# PC O-38:4

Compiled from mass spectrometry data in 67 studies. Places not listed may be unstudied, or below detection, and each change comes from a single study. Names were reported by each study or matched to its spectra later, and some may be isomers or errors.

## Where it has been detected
- liver (Mus musculus) [8 studies]
- blood serum (Homo sapiens) [6 studies]
- blood plasma (Homo sapiens) [6 studies]
- blood serum (Mus musculus) [4 studies]
- blood plasma (Rattus norvegicus) [4 studies]
- cerebral cortex (Mus musculus) [3 studies]
- heart (Mus musculus) [3 studies]
- blood serum (Rattus norvegicus) [3 studies]
- skeletal muscle (Mus musculus) [2 studies]
- blood plasma (Mus musculus) [2 studies]
- lung (Mus musculus) [2 studies]
- brain (Mus musculus) [2 studies]
- liver (Rattus norvegicus) [2 studies]
- blood serum (Bos taurus) [1 study]
- blood plasma (Canis lupus familiaris) [1 study]
- skeletal muscle (Danio rerio) [1 study]
- whole body (Haemonchus contortus) [1 study]
- K562 cells (Homo sapiens) [1 study]
- iPSC-derived cardiomyocytes (Homo sapiens) [1 study]
- breast milk (Homo sapiens) [1 study]
- liver (Homo sapiens) [1 study]
- melanoma xenograft tumor (Homo sapiens with Mus musculus) [1 study]
- 22Rv1 cells (Homo sapiens) [1 study]
- induced pluripotent stem cells (Homo sapiens) [1 study]
- pluripotent stem cells (Homo sapiens) [1 study]
- definitive endoderm (Homo sapiens) [1 study]
- anterior foregut endoderm (Homo sapiens) [1 study]
- lung progenitor cells (Homo sapiens) [1 study]
- hepatocytes (Homo sapiens) [1 study]
- HCT116 cells (Homo sapiens) [1 study]
- brain organoids (Homo sapiens) [1 study]
- HepG2 cells (Homo sapiens) [1 study]
- prostate cell lines (Homo sapiens) [1 study]
- superior frontal grey matter (Homo sapiens) [1 study]
- superior frontal white matter (Homo sapiens) [1 study]
- superior parietal grey matter (Homo sapiens) [1 study]
- superior parietal white matter (Homo sapiens) [1 study]
- U2OS cells (Homo sapiens) [1 study]
- feces (Homo sapiens) [1 study]
- MIA PaCa-2 cells (Homo sapiens) [1 study]
- frontal cortex (Homo sapiens) [1 study]
- blood (Homo sapiens) [1 study]
- epididymal adipose tissue (Mus musculus) [1 study]
- basal ganglia (Mus musculus) [1 study]
- cerebellum (Mus musculus) [1 study]
- hippocampus (Mus musculus) [1 study]
- hypothalamus (Mus musculus) [1 study]
- midbrain (Mus musculus) [1 study]
- olfactory bulb (Mus musculus) [1 study]
- pons (Mus musculus) [1 study]
- thalamus (Mus musculus) [1 study]
- entorhinal cortex (Mus musculus) [1 study]
- primary visual cortex (Mus musculus) [1 study]
- cortical neurons (Mus musculus) [1 study]
- C2C12 cells (Mus musculus) [1 study]
- blood serum (Mus musculus with Toxoplasma gondii) [1 study]
- lung (Mus musculus with Mycobacterium tuberculosis) [1 study]
- spinal cord (Mus musculus) [1 study]
- CD8+ T cells (Mus musculus) [1 study]
- mPDAC1 cells (Mus musculus) [1 study]
- pancreatic tumor cancer cells (Mus musculus) [1 study]
- pancreatic cancer cells (Mus musculus) [1 study]
- feces (Mus musculus) [1 study]
- blood serum (Oncorhynchus mykiss) [1 study]
- hippocampus (Rattus norvegicus) [1 study]
- gastrocnemius muscle (Rattus norvegicus) [1 study]
- heart (Rattus norvegicus) [1 study]
- kidney (Rattus norvegicus) [1 study]
- lung (Rattus norvegicus) [1 study]

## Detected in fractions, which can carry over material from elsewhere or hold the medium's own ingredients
- endometrial mesenchymal stem cells, culture medium (Homo sapiens) [1 study]
- blood plasma, HDL (Homo sapiens) [1 study]
- frontal cortex, extracellular vesicles (Homo sapiens) [1 study]
- skeletal muscle, mitochondria (Mus musculus) [1 study]

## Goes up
- long-chain triglyceride ketogenic diet vs control diet [plasma of mice bearing WM3311 human melanoma xenografts]: 2.2× (n=10)
- LCT-MCT ketogenic diet vs control diet [plasma of mice bearing WM3311 human melanoma xenografts]: 2.1× (n=10)
- long-chain triglyceride ketogenic diet vs control diet [plasma of mice bearing WM47 human melanoma xenografts]: 1.6× (n=7)
- LCT-MCT ketogenic diet vs control diet [plasma of mice bearing WM47 human melanoma xenografts]: 1.7× (n=7)
- high-fat diet vs low-fat control diet, before meal [blood plasma of rats fed a high-fat diet vs blood plasma of rats fed a low-fat control diet]: 1.6× (n=10)
- 12 weeks after Mycobacterium tuberculosis infection vs uninfected [lung of adult female BALB/c mice]: 2.5× (n=5)
- Cre-positive (Myrf loss) vs Cre-negative, 12 weeks after tamoxifen [spinal cord of Plp1-iCKO-Myrf mice]: 2.4× (n=5)
- dimerizer (24 h) vs untreated [human U2OS osteosarcoma cells expressing Dmr-PERK]: 1.6× (n=3)

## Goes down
- tetracosactide (25 weeks) vs before treatment [blood plasma of fasted adult Beagle dogs in the tetracosactide study]: 1.9× (n=6)
- diet-induced obesity vs lean [blood serum of male Wistar rats]: 1.9× (n=5)
- 3 months after delivery vs at delivery [breast milk of lactating women]: 2.1× (n=44)
- phosphoethanolamine (1 day) vs control medium [activated OT-I CD8+ T cells from mice expanded in culture]: 9.6× (n=5)
- phosphoethanolamine (3 days) vs control medium [activated OT-I CD8+ T cells from mice expanded in culture]: 16× (n=5)
- phosphoethanolamine (5 days) vs control medium [activated OT-I CD8+ T cells from mice expanded in culture]: 12× (n=5)
- outer layer of 3D spheroid vs 2D monolayer [human HCT 116 colon carcinoma cells]: 1.9× (n=4)
- macrophage Hif1a knockout vs wild type, maternal high-fat diet and control diet for offspring [liver of adult male C57BL/6 mice]: 2.1× (n=5)
- alpha-eleostearic acid (50 uM, 24 h) vs vehicle, in RPMI [mouse pancreatic ductal adenocarcinoma mPDAC1 cells cultured in RPMI]: 2.1× (n=3)

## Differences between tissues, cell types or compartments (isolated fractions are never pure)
- cerebellum vs cerebral cortex, both 16 weeks old [Mus musculus]: 13× lower (n=16)